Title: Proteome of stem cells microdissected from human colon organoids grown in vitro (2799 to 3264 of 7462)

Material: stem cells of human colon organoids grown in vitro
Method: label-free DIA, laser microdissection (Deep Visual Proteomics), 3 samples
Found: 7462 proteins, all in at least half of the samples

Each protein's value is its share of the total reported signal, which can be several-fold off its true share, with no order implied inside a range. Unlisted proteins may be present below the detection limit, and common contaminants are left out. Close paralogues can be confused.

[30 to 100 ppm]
Protein kinase domain-containing protein (A0A1B0GUL7)
AASDHPPT
ABI2
ABT1
ACAD8
ACBD5
ACOT8
ADGRE5
ADI1
AGPAT2
AKAP9
AKR1B10
ALDH5A1
ALKBH5
ALKBH7
AMFR
ANK3
ANTXR1
AP1M1
ARFGAP1
ARFGAP3
ARFIP2
ARHGAP12
ARHGAP17
ARHGAP29
ARHGEF6
ARMT1
ARSB
ASAH1
ATAD1
ATG3
ATL2
ATP11A
ATP2B1
ATP6V0A1
ATP6V1C1
ATP8B1
ATRIP
ATXN2
BCKDHB
BCKDK
BCL10
BID
BIRC6
BNIP3
BNIP3L
BTN3A3
C11orf68
C8orf33
CADM1
CAMK2G
CAMSAP3
CAPN5
CARD19
CBR4
CCDC22
CCDC51
CDA
CDC40
CDCP1
CDK2
CDK6
CEACAM5
CEACAM7
CENPE
CERS2
CHAMP1
CHMP1A
CHMP5
CHMP6
CHST5
CIAO2B
CIB1
CLASP1
CLASP2
CLPTM1L
CLTCL1
CNOT10
CNOT6L
CNOT9
COA6
COG1
COG2
COG3
COG4
COG5
COG7
COL17A1
COMMD2
COMMD3
COPS7A
COQ5
COX15
CPPED1
CPS1
CPSF3
CRIP1
CTPS2
CTTNBP2NL
CWC15
CWF19L1
CYB5R1
CYP2S1
CZIB
DAB2IP
DAPK3
DCAF13
DCAF7
DCAKD
DCP1A
DCUN1D5
DDX24
DDX52
DDX56
DERA
DHX16
DIAPH2
DLG3
DMD
DNAH8
DNAJB6
DNAJC17
DNAJC2
DNTTIP2
DOP1B
DTD1
DTX4
DYNLT1
ECM1
EEFSEC
EFL1
EGFR
EHHADH
ELMO3
ELMOD2
ELOVL7
ELP3
EMC4
EMC7
ENDOD1
EPB41
EPS8
ESRP2
EXOC3
EXOC5
EXOC7
EXOSC9
FADS1
FAF1
FAH
FKBP11
FKBP5
FLAD1
FN1
FN3K
FRYL
FYCO1
GAA
GALNT3
GALNT6
GCAT
GCC2
GCG
GCLM
GEMIN2
GET4
GGCT
GIPC2
GLCE
GMPPA
GNG7
GOLGA2
GOLGA3
GOLPH3L
GOPC
GOSR2
GPKOW
GPT
GPX3
GSDMD
GTF2E1
GTF3C3
GTPBP1
GTPBP6
H2AC25/H2AC6
HEATR1
HEXIM1
HIP1R
HLTF
HOXB9
HSBP1
HSD17B7
HTATSF1
HTT
IFI35
IGSF3
IMP3
IMPDH1
INTS1
INTS11
INTS3
INTS6
IRAK4
ISCU
ISG15
ITGA9
ITPA
KCMF1
KIAA1671
KLF5
KPNA3
LAMA5
LAMTOR3
LARS2
LAS1L
LEMD3
LENG9
LIG1
LIMD1
LNPEP
LSM1
LSM12
LZIC
MAD1L1
MAP3K20
MAPKAPK2
MBD2
MCRIP1
MED13L
METTL26
METTL3
MFAP4
MICAL1
MLF2
MME
MMS19
MMTAG2
MOB4
MOV10
MPRIP
MRI1
MRPL10
MRPS15
MSMO1
MT-ATP6
MT-ND1
MTX1
MUC5B
MUC7
MYADM
MYEF2
MYL1
NAPRT
NARS2
NAXD
NBN
NCAPD2
NCEH1
NCOR2
NDUFAF4
NECTIN2
NELFCD
NIFK
NLN
NME3
NMI
NNMT
NOL11
NOP14
NR2F6
NSD3
NTPCR
NUBPL
NUDT16L1
NUDT4
NUFIP2
NUP188
NUP58
OAS3
OCRL
OPLAH
ORMDL3
OSBPL8
OSGEP
PAAF1
PAIP2
PAM
PARD6B
PARN
PDF
PDS5B
PEPD
PFKFB4
PHYH
PIKFYVE
PIR
PKN2
PKP4
PLEK2
PLEKHS1
PM20D2
PMVK
PNPO
POLE3
POLR2D
POLR2J
POLR3A
PPAN
PPIL3
PPM1A
PPP1R21
PPP2R5A
PPP2R5C
PPP2R5E
PPP4C
PPP6C
PPP6R3
PRKRA
PROX1
PSAP
PSTPIP2
PTGR2
PTK2
PTPN6
PTRH2
PTTG1IP
PUM3
PWP1
PXN
QTRT1
RAB4A
RABGAP1
RABGEF1
RALGAPA2
RAMAC
RAP1GDS1
RASA1
RBBP9
RBM26
RBM27
RBM33
RBP3
RCC1L
RELCH
RHOT1
RIPK3
RMND5A
RNF185
RNF213
RNF220
ROCK1
RP2
RPH3A
RRAS
RSRC2
RTCA
RUFY1
SAP30BP
SAT2
SATB2
SCAF8
SCAMP3
SCD5
SCO2
SCOC
SCRN1
SEC24B
SEL1L
SEPTIN10
SERPING1
SETD3
SGSM3
SGTA
SH3BGRL2
SH3BP1
SIGIRR
SIGMAR1
SIRT5
SKIC3
SLC1A4
SLC22A8
SLC27A4
SNX9
SORBS2
SOWAHC
SPATA13
SPEN
SPTLC2
SS18
SSR3
SSX2IP
STAT6
SUN1
SUPV3L1
SYNJ2BP
SZRD1
TACC1
TACC2
TADA2B
TAF7
TBC1D10C
TBC1D2B
TBCE
TBL2
TBL3
TCF20
TERF2IP
TEX264
TFCP2
THOC1
THOC5
TLE3
TMEM132A
TMEM256
TMF1
TMLHE
TMUB1
TPD52L1
TPMT
TRAPPC4
TRAPPC8
TRIM11
TRIOBP
TRIP12
TRIP13
TRIR
TRNT1
TUBGCP2
UBA5
UBAP2
UBE3C
UBE4A
UBP1
UBR2
UBXN7
UNC119B
UQCC3
UQCR10
URB1
URI1
USP24
USP8
UTP20
VPS13A
VPS18
VPS28
VPS33A
VPS51
VWA2
WBP2
WDFY1
WDR11
WDR45B
WDR55
WNK1
XPO5
YAP1
YIPF3
YME1L1
YTHDC1
ZC3H13
ZC3H18
ZFYVE19
ZG16
ZNF148
ZW10